**spidey (RH59310p) in Drosophila melanogaster [Q9W3N1]**

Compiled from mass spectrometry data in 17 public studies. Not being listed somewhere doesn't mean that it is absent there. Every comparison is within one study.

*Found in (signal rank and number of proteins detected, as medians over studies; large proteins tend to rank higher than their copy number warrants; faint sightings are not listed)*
* whole body	no. 320 of 4300 (2 studies, 280 to 350)
* larva	no. 860 of 5100 (2 studies, 470 to 1200)
* S2R+ cells	no. 980 of 4200 (1 study)
* prepupa	no. 1400 of 6900 (1 study)
* testis	no. 1400 of 5700 (1 study)
* midgut	no. 710 of 1400 (3 studies, 540 to 870)
* head	no. 1400 of 5300 (3 studies, 950 to 1500)
* female reproductive tract	no. 1000 of 1700 (1 study)
* flight muscle	no. 1200 of 2200 (1 study)

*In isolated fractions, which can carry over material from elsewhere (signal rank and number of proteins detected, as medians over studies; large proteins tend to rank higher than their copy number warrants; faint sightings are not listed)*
* S2 cells, lipid droplets	no. 260 of 4100 (1 study)
* L2-4 cells, membranes	no. 260 of 3900 (1 study)
* L2-4 cells, soluble nuclear extract	no. 300 of 3800 (1 study)
* L2-4 cells, final pellet	no. 290 of 3300 (1 study)
* L2-4 cells, chromatin	no. 390 of 3400 (1 study)
* Kc167 cells, nucleus	no. 870 of 3600 (1 study)
* L2-4 cells, cytoplasm	no. 910 of 3300 (1 study)

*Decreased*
* POLγ exonuclease-deficient mtDNA mutator vs tamas wild-type control — fat body of third instar Drosophila melanogaster larvae — 1.5x (n=4)

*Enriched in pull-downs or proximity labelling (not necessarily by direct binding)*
* ER BirA*G3-ER vs cytosolic V5-TurboID labeling — NeutrAvidin pull-downs of biotinylated proteins from fat body of Drosophila melanogaster larvae 6 h after wing imaginal disc ablation — 2.1x (n=3)
* Golgi Mgat2-TurboID vs cytosolic V5-TurboID labeling — NeutrAvidin pull-downs of biotinylated proteins from fat body of Drosophila melanogaster larvae 0 h after wing imaginal disc ablation — 2.5x (n=3)
* ER BirA*G3-ER vs cytosolic V5-TurboID labeling — NeutrAvidin pull-downs of biotinylated proteins from fat body of Drosophila melanogaster larvae 0 h after wing imaginal disc ablation — 2.4x (n=3)